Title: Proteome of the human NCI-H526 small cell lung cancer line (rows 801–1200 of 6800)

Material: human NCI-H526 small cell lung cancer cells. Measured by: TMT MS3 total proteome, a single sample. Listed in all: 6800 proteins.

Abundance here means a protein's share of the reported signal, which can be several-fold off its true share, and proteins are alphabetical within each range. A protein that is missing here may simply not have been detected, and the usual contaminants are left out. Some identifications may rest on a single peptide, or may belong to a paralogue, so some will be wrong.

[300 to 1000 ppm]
ACTL6A [O96019]; ADSS2 [P30520]; ALDH7A1 [P49419]; AP3D1 [O14617]; BASP1 [P80723]; BSG [P35613]; CBX3 [Q13185]; CKMT1A [P12532].
CMPK1 [P30085]; COASY [Q13057]; CPT2 [P23786]; CSRP1 [P21291]; DAZAP1 [Q96EP5]; DBT [P11182]; DDX5 [P17844]; DHCR24 [Q15392].
EDC4 [Q6P2E9]; EIF5A [P63241]; FAM136A [Q96C01]; FAM91A1 [Q658Y4]; FANCI [Q9NVI1]; GDPD1 [Q8N9F7]; GLO1 [Q04760]; GLRX5 [Q86SX6].
GSR [P00390]; GTF2F2 [P13984]; KIF5A [Q12840]; KRR1 [Q13601]; LSM2 [Q9Y333]; MAT2A [P31153]; MESD [Q14696]; MRE11 [P49959].
MSMO1 [Q15800]; MTX2 [O75431]; MYO5A [Q9Y4I1]; NACA [E9PAV3]; NARS1 [O43776]; NIFK [Q9BYG3]; NMD3 [Q96D46]; NOC2L [Q9Y3T9].
PAPSS1 [O43252]; PDLIM1 [O00151]; PPIG [Q13427]; PPP1R12A [O14974]; PPP1R7 [Q15435]; PRMT1 [Q99873]; PRMT5 [O14744]; PRPF40A [O75400].
PWP2 [Q15269]; PYGB [P11216]; QARS1 [P47897]; RAB2B [Q8WUD1]; RACGAP1 [Q9H0H5]; RBM12B [Q8IXT5]; RPL31 [P62899]; RPL5 [P46777].
RPL7A [P62424]; RPS5 [P46782]; RPS8 [P62241]; RSBN1 [Q5VWQ0]; SCAF4 [O95104]; SEPTIN8 [Q92599]; SLC25A22 [Q9H936]; SLC3A2 [P08195].
SSBP1 [Q04837]; SUB1 [P53999]; TMED2 [Q15363]; TOMM40 [O96008]; TPM1 [P09493]; TRIM25 [Q14258]; TSG101 [Q99816]; UNC45A [Q9H3U1].
USP39 [Q53GS9]; VAT1 [Q99536]; VPS29 [Q9UBQ0]; WBP11 [Q9Y2W2]; ZMYM2 [Q9UBW7].

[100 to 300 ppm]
AAMDC [Q9H7C9]; ACADVL [P49748]; ACOT13 [Q9NPJ3]; ACOT7 [O00154]; ADAM10 [O14672]; AGL [P35573]; AHCYL2 [Q96HN2]; AK4 [P27144]; AKR1C4 [P17516].
ALDH18A1 [P54886]; AMPD2 [Q01433]; ANXA11 [P50995]; AP2A2 [O94973]; ARFIP1 [P53367]; ARHGEF1 [Q92888]; ARRB1 [P49407]; ATP1A1 [P05023]; ATP1B1 [P05026].
ATP5F1C [P36542]; ATP6V1A [P38606]; BCAP31 [P51572]; BCAT2 [O15382]; BCL2L2 [Q92843]; BLMH [Q13867]; BPHL [Q86WA6]; BRD2 [P25440]; BRIX1 [Q8TDN6].
BUD13 [Q9BRD0]; C11orf54 [Q9H0W9]; CALM3 [P0DP25]; CAMK2B [Q13554]; CANX [P27824]; CAPZA1 [P52907]; CAPZA2 [P47755]; CAPZB [P47756]; CARS2 [Q9HA77].
CASP6 [P55212]; CASZ1 [Q86V15]; CBX5 [P45973]; CCDC43 [Q96MW1]; CCS [O14618]; CFDP1 [Q9UEE9]; CHCHD3 [Q9NX63]; CHD3 [Q12873]; CHMP4B [Q9H444].
CLIC1 [O00299]; CLIC4 [Q9Y696]; CMAS [Q8NFW8]; CMSS1 [Q9BQ75]; CNPY3 [Q9BT09]; COMT [P21964]; CPNE1 [Q99829]; CPPED1 [Q9BRF8]; CPSF2 [Q9P2I0].
CRLF3 [Q8IUI8]; CRNKL1 [Q9BZJ0]; CRYZ [Q08257]; CS [O75390]; CSK [P41240]; CSNK2A1 [P68400]; CSTF3 [Q12996]; CTBP2 [P56545]; CTNNB1 [P35222].
CUX1 [P39880]; CWF19L1 [Q69YN2]; CYB5A [P00167]; CYB5R3 [P00387]; CYFIP2 [Q96F07]; CYRIA [Q9H0Q0]; DCLK1 [O15075]; DCXR [Q7Z4W1]; DDOST [P39656].
DDX27 [Q96GQ7]; DDX42 [Q86XP3]; DHRS7 [Q9Y394]; DIP2B [Q9P265]; DLST [P36957]; DNAAF5 [Q86Y56]; DNAJA1 [P31689]; DNAJB6 [O75190]; DNM2 [P50570].
DOCK7 [Q96N67]; DSTN [P60981]; DYNC1I2 [Q13409]; DYNC1LI1 [Q9Y6G9]; EBNA1BP2 [Q99848]; ECPAS [Q5VYK3]; EDF1 [O60869]; EEFSEC [P57772]; EIF2B2 [P49770].
EIF3H [O15372]; EIF4H [Q15056]; EIF5B [O60841]; ELOB [Q15370]; EML2 [O95834]; ENAH [Q8N8S7]; ENSA [O43768]; EPPK1 [P58107]; EPS8L2 [Q9H6S3].
ESYT2 [A0FGR8]; EXOC8 [Q8IYI6]; EXOSC10 [Q01780]; FABP5 [Q01469]; FAHD2A [Q96GK7]; FAM162A [Q96A26]; FAM3C [Q92520]; FAM98B [Q52LJ0]; FH [P07954].
G3BP1 [Q13283]; GAK [O14976]; GATD3 [P0DPI2]; GBF1 [Q92538]; GDAP1L1 [Q96MZ0]; GEMIN5 [Q8TEQ6]; GNAI2 [P04899]; GNAO1 [P09471]; GNG5 [P63218].
GPD2 [P43304]; GRB2 [P62993]; GRHPR [Q9UBQ7]; GRIPAP1 [Q4V328]; GSS [P48637]; GTF3C4 [Q9UKN8]; GTPBP4 [Q9BZE4]; H2AZ2 [Q71UI9]; HCCS [P53701].
HDAC2 [Q92769]; HEBP2 [Q9Y5Z4]; HINT1 [P49773]; HIP1 [O00291]; HMGCS1 [Q01581]; HMGN1 [P05114]; HMOX2 [P30519]; HNRNPA2B1 [P22626]; HNRNPL [P14866].
HOOK1 [Q9UJC3]; HP1BP3 [Q5SSJ5]; HPRT1 [P00492]; HSD17B11 [Q8NBQ5]; HTATIP2 [Q9BUP3]; IDH3B [O43837]; IMPDH1 [P20839]; ISOC1 [Q96CN7]; KARS1 [Q15046].
KHDRBS1 [Q07666]; KIF2C [Q99661]; KLC1 [Q07866]; KLC4 [Q9NSK0]; KMT2A [Q03164]; KNTC1 [P50748]; LASP1 [Q14847]; LCLAT1 [Q6UWP7]; LEMD3 [Q9Y2U8].
LIG1 [P18858]; LRRFIP1 [Q32MZ4]; LSR [Q86X29]; LSS [P48449]; MACROD2 [A1Z1Q3]; MACROH2A2 [Q9P0M6]; MAGOHB [Q96A72]; MAP7 [Q14244]; MBNL1 [Q9NR56].
MED16 [Q9Y2X0]; MOB1B [Q7L9L4]; MORC2 [Q9Y6X9]; MTCH2 [Q9Y6C9]; MTDH [Q86UE4]; MTHFD1L [Q6UB35]; MYCBP2 [O75592]; MYEF2 [Q9P2K5]; MYL12B [O14950].
NAA25 [Q14CX7]; NAT10 [Q9H0A0]; NBAS [A2RRP1]; NCAPD2 [Q15021]; NDUFB11 [Q9NX14]; NDUFS4 [O43181]; NDUFV1 [P49821]; NIT2 [Q9NQR4]; NKRF [O15226].
NLN [Q9BYT8]; NONO [Q15233]; NT5C3A [Q9H0P0]; NUCB2 [P80303]; NUP153 [P49790]; NUP214 [P35658]; NUTF2 [P61970]; OARD1 [Q9Y530]; PAF1 [Q8N7H5].
PAFAH1B1 [P43034]; PAK1 [Q13153]; PAK2 [Q13177]; PAPOLA [P51003]; PC [P11498]; PCNA [P12004]; PCNP [Q8WW12]; PDCD4 [Q53EL6]; PDCD6IP [Q8WUM4].
PDHA1 [P08559]; PFKL [P17858]; PFN1 [P07737]; PHF3 [Q92576]; PHF6 [Q8IWS0]; PICALM [Q13492]; PIN1 [Q13526]; PKP2 [Q99959]; PMVK [Q15126].
PNISR [Q8TF01]; PNP [P00491]; POLD3 [Q15054]; POLR2B [P30876]; PPIF [P30405]; PPP2R5D [Q14738]; PPP5C [P53041]; PRCC [Q92733]; PRDX6 [P30041].
PRPF31 [Q8WWY3]; PSMB3 [P49720]; PSMB4 [P28070]; PSMB5 [P28074]; PSMC2 [P35998]; PSMD14 [O00487]; PTGES2 [Q9H7Z7]; PTGES3 [Q15185]; PUS1 [Q9Y606].
PYCR1 [P32322]; QNG1 [Q5T6V5]; RAB11B [Q15907]; RAB3GAP2 [Q9H2M9]; RAD21 [O60216]; RAE1 [P78406]; RAI14 [Q9P0K7]; RANBP1 [P43487]; RANGAP1 [P46060].
RBBP4 [Q09028]; RBM17 [Q96I25]; RCC1 [P18754]; RECQL [P46063]; REEP5 [Q00765]; REXO2 [Q9Y3B8]; RFC1 [P35251]; RHOT2 [Q8IXI1]; RPL36A [P83881].
RPL37A [P61513]; RPLP2 [P05387]; RPS17 [P08708]; RPS27L [Q71UM5]; RPS6KA5 [O75582]; RPS7 [P62081]; RSBN1L [Q6PCB5]; RSL1D1 [O76021]; SAFB [Q15424].
SBDS [Q9Y3A5]; SEC24B [O95487]; SEPTIN2 [Q15019]; SEPTIN3 [Q9UH03]; SEPTIN7 [Q16181]; SF3A2 [Q15428]; SF3B5 [Q9BWJ5]; SHMT1 [P34896]; SLC25A1 [P53007].
SLC25A6 [P12236]; SMARCA1 [P28370]; SNCA [P37840]; SNRNP40 [Q96DI7]; SNU13 [P55769]; SNX1 [Q13596]; SPAG9 [O60271]; SRPK1 [Q96SB4]; SRPRA [P08240].
SRPRB [Q9Y5M8]; SRRM2 [Q9UQ35]; SRSF3 [P84103]; STAG2 [Q8N3U4]; STAU1 [O95793]; STRBP [Q96SI9]; STT3A [P46977]; STXBP2 [Q15833]; SUGP2 [Q8IX01].
SUMO3 [P55854]; SYMPK [Q92797]; TBC1D15 [Q8TC07]; TBL3 [Q12788]; TFAM [Q00059]; THOC2 [Q8NI27]; THOC3 [Q96J01]; TIAL1 [Q01085]; TIMM44 [O43615].
TM9SF3 [Q9HD45]; TMOD2 [Q9NZR1]; TNPO1 [Q92973]; TRA2B [P62995]; TRIM2 [Q9C040]; TXLNA [P40222]; TXNL1 [O43396]; U2AF2 [P26368]; UBE2I [P63279].
UBE2O [Q9C0C9]; UBE2Q1 [Q7Z7E8]; UBE2V1 [Q13404]; UBR5 [O95071]; UCK2 [Q9BZX2]; UFC1 [Q9Y3C8]; UQCRB [P14927]; USP28 [Q96RU2]; USP48 [Q86UV5].
USP5 [P45974]; UTP14A [Q9BVJ6]; VPS35 [Q96QK1]; VPS51 [Q9UID3]; WAPL [Q7Z5K2]; WDR3 [Q9UNX4]; WDR43 [Q15061]; WNK1 [Q9H4A3]; XPO5 [Q9HAV4].
XRCC1 [P18887]; YBX1 [P67809]; YY1 [P25490]; ZC3H15 [Q8WU90]; ZMYND8 [Q9ULU4]; ZNF280D [Q6N043]; ZNF512B [Q96KM6]; ZW10 [O43264].